# Rattus norvegicus Ddah1 (N(G),N(G)-dimethylarginine dimethylaminohydrolase 1)

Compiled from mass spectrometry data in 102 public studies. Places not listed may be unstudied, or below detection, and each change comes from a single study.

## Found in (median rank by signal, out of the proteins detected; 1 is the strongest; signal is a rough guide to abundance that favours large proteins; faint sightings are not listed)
- kidney | no. 91 of 4000 (6 studies, 61 to 140)
- ependymal cells | no. 91 of 1100 (1 study)
- cardiac fibroblasts | no. 150 of 2800 (1 study)
- trigeminal ganglion | no. 240 of 4800 (1 study)
- lateral septum | no. 220 of 3800 (1 study)
- primitive heart tube | no. 340 of 7100 (1 study)
- neurointermediate lobe of pituitary | no. 380 of 7400 (2 studies, 300 to 460)
- medial amygdala | no. 310 of 4500 (1 study)
- cerebral cortex | no. 300 of 3900 (1 study)
- kidney tubules | no. 380 of 5900 (1 study)
- oligodendrocyte precursor cells | no. 300 of 3400 (1 study)
- cardiomyocytes | no. 350 of 3500 (4 studies, 250 to 420)
- nucleus accumbens | no. 460 of 5900 (2 studies, 320 to 600)
- right atrium | no. 450 of 5700 (1 study)
- visual cortex | no. 280 of 1900 (1 study)
- frontal cortex | no. 500 of 5800 (2 studies, 420 to 570)
- left ventricle | no. 500 of 5400 (1 study)
- left atrium | no. 510 of 5600 (1 study)
- urine | no. 300 of 1900 (1 study)
- neocortex | no. 420 of 3300 (1 study)
- brain | no. 420 of 3200 (9 studies, middle half 330 to 490)
- Sertoli cells | no. 510 of 4400 (1 study)
- right ventricle | no. 430 of 3200 (2 studies, 320 to 550)
- bone marrow mesenchymal stromal cells | no. 690 of 7300 (1 study)
- liver | no. 470 of 3000 (14 studies, middle half 400 to 500)
- testis | no. 480 of 3000 (4 studies, 400 to 650)
- cochlea | no. 400 of 2000 (1 study)
- spinal cord | no. 660 of 5500 (4 studies, 460 to 860)
- medial prefrontal cortex | no. 640 of 4500 (1 study)
- hippocampus | no. 650 of 4200 (10 studies, middle half 480 to 740)
- glomerulus | no. 790 of 6200 (1 study)
- lung | no. 720 of 5100 (3 studies, 570 to 750)
- astrocytes | no. 520 of 2200 (2 studies, 190 to 860)
- cortical neurons | no. 640 of 3300 (2 studies, 350 to 930)
- heart left ventricle | no. 690 of 3300 (4 studies, 450 to 920)
- retina | no. 330 of 690 (1 study)
- submandibular gland | no. 900 of 4700 (1 study)
- RCS cells | no. 840 of 3400 (1 study)
- cardiomyocyte-neuron co-culture | no. 730 of 2500 (1 study)
- heart | no. 680 of 2100 (13 studies, middle half 440 to 1000)
- spermatocytes | no. 990 of 4300 (1 study)
- bronchoalveolar lavage fluid | no. 500 of 1100 (1 study)
- skeletal muscle | no. 910 of 3400 (1 study)
- C6 cells | no. 570 of 1300 (1 study)
- primary hepatocytes | no. 740 of 2200 (1 study)
- spinal dorsal horn | no. 700 of 1700 (1 study)
- atrial cardiomyocytes | no. 1200 of 4400 (1 study)
- colon | no. 770 of 1800 (1 study)
- spermatids | no. 1200 of 4200 (1 study)
- cerebellar white matter | no. 1300 of 4900 (1 study)
- INS-1E cells | no. 1900 of 10000 (1 study)
- heart ventricle | no. 1100 of 2100 (1 study)
- heart primordium | no. 2100 of 7200 (1 study)
- muscle | no. 980 of 1400 (1 study)
- ovary | no. 1600 of 2400 (1 study)
- spleen | no. 1800 of 2600 (1 study)
- INS-1 832/13 cells | no. 2000 of 3200 (1 study)
- INS-1 cells | no. 2600 of 5000 (1 study)
- cerebellum molecular layer | no. 3300 of 5100 (1 study)

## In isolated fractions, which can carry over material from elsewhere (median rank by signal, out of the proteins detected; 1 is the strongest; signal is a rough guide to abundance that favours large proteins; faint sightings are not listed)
- juxtamedullary renal cortex, depleted of abundant proteins | no. 67 of 1500 (1 study)
- outer renal cortex, depleted of abundant proteins | no. 71 of 1500 (1 study)
- prefrontal cortex, cytosol | no. 89 of 1200 (2 studies, 87 to 91)
- prefrontal cortex, synaptosol | no. 140 of 850 (1 study)
- striatum, membranes | no. 420 of 2400 (1 study)
- frontal cortex, synaptosomes | no. 770 of 6700 (1 study)
- INS-1E cells, cytoplasm | no. 1100 of 6800 (1 study)
- hippocampus, synaptoneurosomes | no. 950 of 3800 (1 study)
- L6 myoblasts, membranes | no. 1600 of 6200 (1 study)

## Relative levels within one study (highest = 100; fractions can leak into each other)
- kidney 100, brain 39, liver 27, testis 14, down to spleen 1
- kidney 100, testis 15, lung 8, skeletal muscle 6
- kidney 100, brain 32, liver 28, testis 21
- fractions of INS-1E cells: cytoplasm 100, whole 40, membranes 10

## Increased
- hippocampus of 8.5-month-old male rats; NHE6 knockout vs wild type: 1.3-fold (n=7)

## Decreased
- colonic epithelial cells isolated from male Wistar Munich rats; bile acid diet (1% w/w, 10 days) vs control diet: 1.7-fold (n=5)
- membrane-enriched fraction of rat L6 myoblast cell line differentiated into myotubes; 1 day of differentiation vs undifferentiated myoblasts: 1.4-fold (n=3)
- membrane-enriched fraction of rat L6 myoblast cell line differentiated into myotubes; 3 days of differentiation vs undifferentiated myoblasts: 1.4-fold (n=3)
- membrane-enriched fraction of rat L6 myoblast cell line differentiated into myotubes; 7-day myotubes vs undifferentiated myoblasts: 1.8-fold (n=3)
- liver of adult female Wistar rats; pregnancy (day 18 of gestation) vs non-pregnant: 1.5-fold (n=7)
- neonatal rat ventricular myocytes in culture; Tbx18 transduction vs GFP transduction: 1.6-fold (n=5)

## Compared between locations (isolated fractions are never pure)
- Rattus norvegicus brain; synaptic vesicle fraction vs synaptosome fraction: 3.4-fold lower (n=3)
- Rattus norvegicus; C6 glioma cells vs astrocytes: quantified only in Astrocytes alone (n=11)
- femoral bone tissue of rats; defect callus with scaffold vs contralateral bone, diabetic rats, 21 days: 1.4-fold lower (n=4)
- Rattus norvegicus INS-1E cells; cytoplasm vs total lysate: 1.9-fold higher (n=3)
- Rattus norvegicus INS-1E cells; membrane fraction vs total lysate: 4.5-fold lower (n=3)
- Rattus norvegicus; kidney vs lung: 13-fold higher (n=8, technical repeats)
- Rattus norvegicus; kidney vs liver: 3.4-fold higher (n=3)
- Rattus norvegicus; tubules vs glomeruli, after ex vivo perifusion: 3-fold higher (n=3)
- Rattus norvegicus; lung vs kidney: 14-fold lower (n=4)
- Rattus norvegicus; skeletal muscle vs heart: 3.4-fold lower (n=8, technical repeats)
- Rattus norvegicus; leg muscle vs kidney: 14-fold lower (n=4)
- Rattus norvegicus; testis vs liver, both fresh frozen: 1.9-fold higher (n=4)
- Rattus norvegicus; testis vs kidney: 6.3-fold lower (n=4)